Title: MYH14 Myosin heavy chain 14, Sus scrofa

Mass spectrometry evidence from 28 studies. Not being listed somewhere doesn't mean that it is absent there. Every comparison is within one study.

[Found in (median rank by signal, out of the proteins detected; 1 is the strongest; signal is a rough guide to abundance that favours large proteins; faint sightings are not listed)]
- endometrium [rank 24 of 5100 (1 study)]
- glomerulus [rank 44 of 1400 (1 study)]
- lung lower lobe [rank 85 of 3200 (1 study)]
- anterior pituitary cells [rank 120 of 6400 (1 study)]
- lung upper lobe [rank 90 of 2900 (1 study)]
- lung [rank 110 of 4600 (1 study)]
- stomach pylorus [rank 100 of 3000 (1 study)]
- duodenum [rank 120 of 3500 (1 study)]
- distal colon [rank 120 of 3200 (1 study)]
- pituitary gland [rank 170 of 6400 (1 study)]
- cecum [rank 150 of 3500 (1 study)]
- proximal colon [rank 150 of 3500 (1 study)]
- jejunum [rank 180 of 3500 (1 study)]
- lung [rank 240 of 4200 (2 studies, 100 to 370)]
- feces (microbial community with Sus scrofa domesticus) [rank 48 of 160 (1 study)]
- ileum [rank 270 of 3300 (1 study)]
- pancreatic ductal organoids [rank 550 of 8300 (1 study)]
- stomach fundus [rank 300 of 2400 (1 study)]
- longissimus dorsi muscle [rank 480 of 5100 (1 study)]
- artery [rank 370 of 2100 (1 study)]
- caudate nucleus [rank 640 of 5100 (1 study)]
- breast [rank 460 of 2200 (1 study)]
- kidney [rank 580 of 3300 (1 study)]
- liver [rank 660 of 3700 (2 studies, 610 to 720)]
- heart [rank 410 of 1400 (1 study)]
- jejunum [rank 460 of 1300 (1 study)]
- cerebral cortex [rank 910 of 4600 (1 study)]
- jejunum (Sus scrofa domesticus with Porcine epidemic diarrhea virus) [rank 540 of 1300 (1 study)]
- vocal fold [rank 610 of 1600 (1 study)]
- heart left ventricle [rank 970 of 3500 (1 study)]
- right ventricle [rank 1200 of 5000 (1 study)]
- left ventricle [rank 1200 of 5000 (1 study)]
- peripheral blood mononuclear cells [rank 970 of 2800 (1 study)]
- IPEC-J2 cells [rank 870 of 2000 (1 study)]
- IPEC-J2 cells (Sus scrofa with Salmonella enterica) [rank 880 of 2100 (1 study)]
- right atrium [rank 1400 of 5200 (1 study)]
- heart [rank 1000 of 2400 (1 study)]
- left atrium [rank 1500 of 5200 (1 study)]
- pancreas [rank 1800 of 6500 (2 studies, 1500 to 2000)]
- skeletal muscle [rank 1300 of 3000 (1 study)]
- airway leukocytes [rank 1500 of 2400 (1 study)]

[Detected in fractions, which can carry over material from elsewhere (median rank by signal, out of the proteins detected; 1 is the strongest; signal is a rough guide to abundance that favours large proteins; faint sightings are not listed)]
- artery, decellularized extracellular matrix [rank 210 of 2400 (1 study)]
- breast, decellularized extracellular matrix [rank 300 of 1300 (1 study)]

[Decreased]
- 6 months vs 0 months old, large-body Lijiang pigs — longissimus dorsi muscle of large-body Lijiang pigs — 1.8x (n=3)
- 6 months vs 0 months old, small-body Lijiang pigs — longissimus dorsi muscle of small-body Lijiang pigs — 1.5x (n=3)